**FAM117A – Protein FAM117A in Homo sapiens [Q9C073]**

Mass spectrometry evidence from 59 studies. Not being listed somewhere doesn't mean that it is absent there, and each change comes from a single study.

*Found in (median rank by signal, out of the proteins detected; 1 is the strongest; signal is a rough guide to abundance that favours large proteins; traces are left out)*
- mesenchymal stem cells; no. 2600 of 6300 (1 study)
- SET-2 cells; no. 2700 of 5900 (1 study)
- mobilized peripheral blood CD34+ cells; no. 3600 of 8300 (1 study)
- H460 cells; no. 3400 of 6500 (1 study)
- UT-7 cells; no. 3200 of 5900 (1 study)
- K562 cells; no. 3900 of 7700 (7 studies, 1400 to 5300)
- MEG-01 cells; no. 4100 of 7300 (2 studies, 4000 to 4200)
- SEM cells; no. 4700 of 8100 (1 study)
- OCI-Ly1 cells; no. 4800 of 7900 (1 study)
- NALM-6 cells; no. 5000 of 8100 (1 study)
- CD34+ hematopoietic stem/progenitor cells; no. 4600 of 7000 (1 study)
- leukemic stem/progenitor cells; no. 4900 of 7800 (1 study)
- PC-3 cells; no. 5300 of 9000 (1 study)
- Jurkat cells; no. 4800 of 7200 (2 studies, 4600 to 5000)
- LNCaP cells; no. 6000 of 8800 (1 study)

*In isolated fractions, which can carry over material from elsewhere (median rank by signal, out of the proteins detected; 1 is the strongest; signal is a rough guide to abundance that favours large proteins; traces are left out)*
- HEK293 cells, soluble fraction; no. 540 of 4300 (1 study)

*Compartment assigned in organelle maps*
- cytosol, including cytoskeleton; HCC827 cells

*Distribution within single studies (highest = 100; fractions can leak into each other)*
- haematopoietic and lymphoid cancer cell lines 100, prostate cancer cell lines 56, pleura cancer cell lines 34, ovary cancer cell lines 32, down to stomach cancer cell lines 14
- HCC1419 cells 100, T47D cells 39, HCC1143 cells 34, BT-20 cells 31, down to CAL-51 cells 19
- MDA-MB-453 cells 100, HCC1937 cells 61, HCC1599 cells 51, MDA-MB-468 cells 42, down to BT-549 cells 26
- SET-2 cells 100, UT-7 cells 64, HEL92.1.7 cells 21, KG-1a cells 20, down to RS4;11 cells 6
- P12-ICHIKAWA cells 100, PEER cells 95, BE-13 cells 89, COG-LL-332h cells 88, down to 380 cells 29
- MOLM-16 cells 100, K562 cells 29, NOMO-1 cells 20

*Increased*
- cultured human cells; FBL knockdown vs scrambled control, 48 h: 1.5× (n=3)
- cultured human cells; FBL knockdown vs scrambled control, 96 h: 1.4× (n=3)
- human DLD-1 colorectal cancer cells; WEHI-092 (10 µM, 6 h) vs DMSO: 1.6× (n=5)
- human DLD-1 colorectal adenocarcinoma cells; WEHI-092 (6 h) vs DMSO: 1.6× (n=5)
- FACS-sorted erythroid cells from in vitro differentiation of human CD34+ hematopoietic stem and progenitor cells; late basophilic stage vs proerythroblast/early basophilic stage: 2× (n=4)
- human hematopoietic stem cells cultured ex vivo; day 11 vs day 7 of culture: quantified only in Day 11 (n=4)
- human LX2 hepatic stellate cells; A-83-01 vs no inhibitor, both with TGFb: 1.7× (n=3)
- human MDA-MB-231 breast cancer cells; WEHI-092 (10 µM, 24 h) vs DMSO: 8× (n=5)
- human MDA-MB-231 breast cancer cells; WEHI-092 (24 h) vs DMSO: 8× (n=5)
- human PANC-1 pancreatic cancer cells; RMC-7977 (24 h) vs DMSO: 2.1× (n=3)
- human PANC-1 pancreatic cancer cells; RMC-7977 (168 h) vs DMSO: 3.3× (n=3)
- human ReNcell neural stem cells differentiated into neurons; day 3 vs day 0 of neuronal induction, 2D culture: 4.2× (n=2)
- human ReNcell neural stem cells differentiated into neurons; day 8 vs day 0 of neuronal induction, 2D culture: 4.5× (n=2)
- human ReNcell neural stem cells differentiated into neurons; day 18 vs day 0 of neuronal induction, 2D culture: 3.8× (n=2)
- human SH-SY5Y neuroblastoma cells; differentiation for 10 days vs undifferentiated, wild type: 2.3× (n=3)

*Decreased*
- primary B cells isolated from human peripheral blood and cultured; EBV infection (2 days) vs uninfected: 1.8× (n=3)
- cultured human cells; covalent PIN1 inhibitor CL41 vs DMSO: 1.3× (n=2)
- cultured human cells; covalent PIN1 inhibitor CL71 vs DMSO: 1.3× (n=2)
- human HCT-116 colon cancer cells; CB039 (24 h) vs DMSO: 1.5× (n=4)
- human HCT-116 colon cancer cells; CB093 (24 h) vs DMSO: 1.7× (n=4)
- human HEK cells with inducible His-tagged AFG3L2; doxycycline-induced AFG3L2 E408Q vs uninduced (DMSO): 1.6× (n=5)
- human HEK293T cells; MLN4924 vs DMSO in complete medium: 1.7× (n=4)
- day-12 induced neurons derived from human H9 embryonic stem cells; ATG12 knockout vs wild type: 1.3× (n=3)
- human KOLF2.1J iPSCs differentiated into neurons in culture; day 7 of neuronal differentiation vs undifferentiated iPSCs: 5.6× (n=5)
- human KOLF2.1J iPSCs differentiated into neurons in culture; day 14 of neuronal differentiation vs undifferentiated iPSCs: quantified only in day 0 (n=5)
- human K562 leukemia cells; CDS2 knockout vs control sgRNA: 1.8× (n=4)
- human MCF7 breast cancer cells; tamoxifen-resistant (TAMR) vs parental, both serum-starved and unstimulated: 2× (n=3)
- human OCI-Ly8 diffuse large B cell lymphoma cells; DOT1L inhibitor plus EZH2 inhibitor vs DMSO: 1.6× (n=4)

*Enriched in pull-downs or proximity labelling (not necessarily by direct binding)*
- anti-HA pull-downs from human cultured cells arrested in mitosis with nocodazole and treated with BI-2536; PLK1-3HA pull-down vs control pull-down: quantified only in PLK1-3HA (n=6)

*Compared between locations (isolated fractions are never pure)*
- Homo sapiens CD4+ T cells; nucleus vs cytosol, resting cells: 1.8× lower (n=3)
- Homo sapiens CD4+ T cells; membrane/organelle fraction vs cytosol, resting cells: 1.6× lower (n=3)

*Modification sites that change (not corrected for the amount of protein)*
- S145 phosphorylation (Q9C073): human pluripotent stem cells differentiating into cerebral organoids; 4 days vs 0 min of differentiation: 1.8× higher (n=4)
- S145 phosphorylation (Q9C073): human pluripotent stem cells differentiating into cerebral organoids; 8 days vs 0 min of differentiation: 1.5× higher (n=4)
- S178 phosphorylation (Q9C073): human HaCaT cells; 10% serum (10 min) vs untreated: 3.3× lower (n=4)
- S178 phosphorylation (Q9C073): human Jurkat T cells; activation for 18 h vs unstimulated: 1.6× higher (n=3)
- S178 phosphorylation (Q9C073): human pluripotent stem cells differentiating into cerebral organoids; 4 days vs 0 min of differentiation: 1.6× higher (n=4)
- S178 phosphorylation (Q9C073): human pluripotent stem cells differentiating into cerebral organoids; 8 days vs 0 min of differentiation: 1.5× higher (n=4)
- S178 phosphorylation (Q9C073): human SW-480 colorectal adenocarcinoma cells; LB-100 (4 µM, 12 h) vs untreated: 1.5× higher (n=4)
- S199 phosphorylation (Q9C073): human cardiac myocytes (HCM) in culture; 10% serum (10 min) vs untreated: 12× higher (n=4)
- S207 phosphorylation (Q9C073): human cardiac myocytes (HCM) in culture; 10% serum (10 min) vs untreated: 1.6× lower (n=4)
- S207 phosphorylation (Q9C073): human Jurkat T cells; activation for 15 min vs unstimulated: 1.7× lower (n=3)
- S207 phosphorylation (Q9C073): human Jurkat T cells; activation for 6 h vs unstimulated: 1.9× lower (n=3)
- S213 phosphorylation (Q9C073): washed blood platelets from healthy adult volunteers; CRP-XL (10 µg/ml, 5 min) vs resting: 1.4× lower (n=5)
- S213 phosphorylation (Q9C073): human PANC-1 pancreatic carcinoma cells; vvDD-IL2 vaccinia virus infection vs mock: 2.2× lower (n=4)
- S213 phosphorylation (Q9C073): human RC-K8 lymphoma cell clones; ZNF217 knockout vs wild type: 1.9× higher (n=4)
- S213 phosphorylation (Q9C073): human skin-derived mast cells cultured from skin; SCF (30 min) vs untreated: 2.6× higher (n=3)
- S213 phosphorylation (Q9C073): human skin-derived mast cells cultured from foreskin tissue; SCF (30 min) vs untreated: 2.6× higher (n=3)
- S213 phosphorylation (Q9C073): human U251 glioblastoma cells; 10 µM L41 (72 h) vs untreated: 5.8× lower (n=4)
- S213 phosphorylation (Q9C073): human U251 glioblastoma cells; 10 µM ALGERNON (72 h) vs untreated: 4.3× lower (n=4)
- S29 phosphorylation (Q9C073): human DLD-1 cells; 10% serum (10 min) vs untreated: 2.4× lower (n=4)
- S29 phosphorylation (Q9C073): human OVCAR5 ovarian cancer cells; cisplatin for 24 h vs untreated, V5-CT45 cells: 2.1× higher (n=4)
- S29 phosphorylation (Q9C073): human RPE-1 retinal pigment epithelial cells; DYRK1A(WT)-SFB overexpression vs parental: 5.3× higher (n=4)
- S29 phosphorylation (Q9C073): human RPE-1 retinal pigment epithelial cells; kinase-dead DYRK1A(K188R)-SFB vs wild-type DYRK1A-SFB overexpression: 4.8× lower (n=4)
- S317 phosphorylation (Q9C073): human HaCaT cells; 10% serum (10 min) vs untreated: 4.1× lower (n=4)
- S319 phosphorylation (Q9C073): human HaCaT cells; 10% serum (10 min) vs untreated: 3.2× lower (n=4)
- S355 phosphorylation (Q9C073): human BL-2 Burkitt lymphoma cells; 30 min anti-IgM stimulation vs unstimulated, both with DMSO solvent: 1.6× higher (n=2)
- S355 phosphorylation (Q9C073): human BT-474 cells; 10% serum (10 min) vs untreated: 2.5× higher (n=4)
- S355 phosphorylation (Q9C073): human ML-1 cells; 10% serum (10 min) vs untreated: 17× higher (n=4)
- S428 phosphorylation (Q9C073): human cardiac myocytes (HCM) in culture; 10% serum (10 min) vs untreated: 1.9× lower (n=4)
- S428 phosphorylation (Q9C073): human NCI-H358 lung cancer cells; MRTX1257 (24 h) vs DMSO: 1.6× higher (n=4)
- S428 phosphorylation (Q9C073): human HaCaT cells; 10% serum (10 min) vs untreated: 2.5× lower (n=4)
- S428 phosphorylation (Q9C073): human ML-1 cells; 10% serum (10 min) vs untreated: 1.8× lower (n=4)
- S428 phosphorylation (Q9C073): human pluripotent stem cells differentiating into cerebral organoids; 4 days vs 0 min of differentiation: 1.5× higher (n=4)
- S428 phosphorylation (Q9C073): human pluripotent stem cells differentiating into cerebral organoids; 8 days vs 0 min of differentiation: 1.4× higher (n=4)
- S67 phosphorylation (Q9C073): human NCI-H358 lung cancer cells; MRTX1257 (24 h) vs DMSO: 1.6× higher (n=4)
- S67 phosphorylation (Q9C073): human Jurkat T cells; activation for 18 h vs unstimulated: 1.6× higher (n=3)
- S67 phosphorylation (Q9C073): human MM.1S multiple myeloma cells; 18 nM carfilzomib (24 h) vs DMSO: 7.5× higher (n=3)
- S67 phosphorylation (Q9C073): human PANC-1 pancreatic carcinoma cells; vvDD-IL2 vaccinia virus infection vs mock: 1.3× lower (n=4)
- S67 phosphorylation (Q9C073): human RPE-1 retinal pigment epithelial cells; DYRK1A(WT)-SFB overexpression vs parental: 9.2× higher (n=4)
- S67 phosphorylation (Q9C073): human RPE-1 retinal pigment epithelial cells; kinase-dead DYRK1A(K188R)-SFB vs wild-type DYRK1A-SFB overexpression: 7.4× lower (n=4)
- S67 phosphorylation (Q9C073): human SW-480 colorectal adenocarcinoma cells; LB-100 (4 µM, 12 h) vs untreated: 1.7× higher (n=4)
- T299 phosphorylation (Q9C073): human pluripotent stem cells differentiating into cerebral organoids; 4 days vs 0 min of differentiation: 1.6× higher (n=4)
- T299 phosphorylation (Q9C073): human pluripotent stem cells differentiating into cerebral organoids; 8 days vs 0 min of differentiation: 1.5× higher (n=4)